Gas2l1 (GAS2-like protein 1) in Mus musculus

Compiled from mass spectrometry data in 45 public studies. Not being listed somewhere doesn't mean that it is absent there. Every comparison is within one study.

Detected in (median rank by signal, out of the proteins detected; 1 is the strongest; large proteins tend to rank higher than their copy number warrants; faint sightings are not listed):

  testis | no. 2900 of 7200 (5 studies, 940 to 3300)
  round spermatids | no. 2900 of 6100 (2 studies, 2000 to 3900)
  olfactory bulb | no. 2300 of 3600 (1 study)
  spermatogonia | no. 2700 of 4600 (1 study)
  primary neurons | no. 3800 of 9200 (1 study)
  liver | no. 3800 of 8600 (3 studies, 2100 to 6400)
  prefrontal cortex | no. 3100 of 5100 (1 study)
  cerebral cortex | no. 4100 of 8600 (1 study)
  striatum | no. 3800 of 7000 (2 studies, 3400 to 4100)
  hippocampus | no. 3800 of 6800 (3 studies, 2800 to 4100)
  midbrain | no. 3500 of 5100 (1 study)
  brain | no. 4400 of 7600 (6 studies, 2600 to 5100)
  cortical neurons | no. 4700 of 8600 (1 study)
  cortex | no. 4200 of 6700 (1 study)
  pancreas | no. 4800 of 7900 (1 study)
  glomerulus | no. 4300 of 6300 (1 study)
  podocytes | no. 4900 of 7400 (1 study)
  hippocampal neurons | no. 4900 of 7300 (2 studies, 4400 to 5300)
  thalamus | no. 5600 of 8800 (1 study)
  glomeruli | no. 6000 of 9700 (1 study)
  spinal cord macrophages | no. 5600 of 8400 (1 study)
  kidney | no. 6600 of 11000 (1 study)

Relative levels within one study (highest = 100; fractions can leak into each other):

  brain 100, liver 57, kidney 54

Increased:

  cytoplasmic fraction of bone marrow cells from INR leukemic mice co-cultured with bone marrow endothelial cells; Compound 27 Elovl1 inhibitor (5 days) vs vehicle: 1.5× (n=3)
  mouse EPP2 pancreatic cancer cells with doxycycline-induced Cas9; Elp3 knockout vs control, both with 50 nM rapamycin: 1.7× (n=5)
  mouse EPP2 pancreatic cancer cells with doxycycline-induced Cas9; 50 nM rapamycin (40 h) vs DMSO in Elp3 knockout cells: 2.8× (n=5)
  sorted male germ cells from mouse testis; round spermatids vs late diplotene spermatocytes: 5.4× (n=3)

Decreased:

  EpCAM+ colonic epithelial cells sorted from distal colon of C57BL/6 mice; wild-type C. rodentium-attached cells (6 dpi) vs uninfected: 1.6× (n=3)
  EpCAM+ colonic epithelial cells sorted from distal colon of C57BL/6 mice; CRM12 C. rodentium-attached cells (6 dpi) vs uninfected: 1.5× (n=3)
  corpus callosum of mice; lysolecithin lesion at 7 dpi vs no injection: quantified only in 0 dpi control (n=4)
  corpus callosum of mice; lysolecithin lesion at 14 dpi vs no injection: quantified only in 0 dpi control (n=5)
  liver of adult male mice; fast food-mimicking diet vs low-fat diet, both at 22 °C for 24 weeks: 2.7× (n=6)

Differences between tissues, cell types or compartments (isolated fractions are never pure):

  Mus musculus; kidney vs brain: 1.9× lower (n=2)
  Mus musculus; liver vs brain: 1.8× lower (n=2)

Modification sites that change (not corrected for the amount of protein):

  S292 phosphorylation (Q8JZP9): Erk1-knockout, Erk2-null mouse embryonic stem cells expressing analogue-sensitive Erk2 Q103A and inducible cRAF-ErT2; 4OHT induction of cRAF-ErT2 (2 h) vs non-induced, both with DMSO: 1.5× lower (n=3)
  S297 phosphorylation (Q8JZP9): mouse embryonic stem cells (E14TG2a) differentiated towards epiblast-like cells; 72 h of epiblast-like cell induction vs untreated: 3.7× lower (n=4)
  S306 phosphorylation (Q8JZP9): cortex of 4-6 week-old mice; TrkC D240A;D242A knock-in vs wild type: 1.4× lower (n=4)
  S306 phosphorylation (Q8JZP9): mouse NIH3T3 cell clones stably expressing human Erk1; day 3 vs day 1 after plating, wild-type Erk1: 2.4× higher (n=3)
  S316 phosphorylation (Q8JZP9): brain (anterior left hemisphere) of mice; P301S (PS19) tauopathy model vs wild type: 1.9× higher (n=4)
  S316 phosphorylation (Q8JZP9): ULK1/ULK2 double knockout mouse embryonic fibroblasts; HBSS starvation (1 h) vs fed DMEM, in ULK1-re-expressing cells: 1.7× higher (n=5)
  S352 phosphorylation (Q8JZP9): ULK1/ULK2 double knockout mouse embryonic fibroblasts; HBSS starvation (1 h) vs fed DMEM, in ULK1-re-expressing cells: 1.5× higher (n=5)
  S482 phosphorylation (Q8JZP9): 3T3-L1 adipocytes differentiated in culture from fibroblasts; insulin stimulation vs no insulin, both untreated: 3.8× lower (n=4)
  S482 phosphorylation (Q8JZP9): mouse 3T3-L1 adipocytes differentiated in culture; LY2090314 (100 nM, 20 min) vs DMSO: 11× lower (n=4)
  S482 phosphorylation (Q8JZP9): mouse NIH3T3 cell clones stably expressing human Erk1; day 3 vs day 1 after plating, Erk1 R84H: 4.5× lower (n=3)
  S482 phosphorylation (Q8JZP9): mouse NIH3T3 cell clones stably expressing human Erk1; BVD-523 vs no inhibitor, Erk1 R84S, day 3: 3.8× lower (n=3)
  S489 phosphorylation (Q8JZP9): mouse 3T3-L1 adipocytes differentiated in culture; LY2090314 (100 nM, 20 min) vs DMSO: quantified only in DMSO control (n=4)
  S489 phosphorylation (Q8JZP9): mouse 3T3-L1 adipocytes differentiated in culture; insulin (100 nM, 10 min) vs no insulin, in control cells: 5.2× lower (n=6)
  S493 phosphorylation (Q8JZP9): mouse 3T3-L1 adipocytes differentiated in culture; LY2090314 (100 nM, 20 min) vs DMSO: 2× lower (n=4)
  S493 phosphorylation (Q8JZP9): ULK1/ULK2 double knockout mouse embryonic fibroblasts; HBSS starvation (1 h) vs fed DMEM, in ULK1-re-expressing cells: 1.6× higher (n=5)
  S493 phosphorylation (Q8JZP9): mouse NIH3T3 cell clones stably expressing human Erk1; BVD-523 vs no inhibitor, Erk1 R84S, day 3: 6.1× lower (n=3)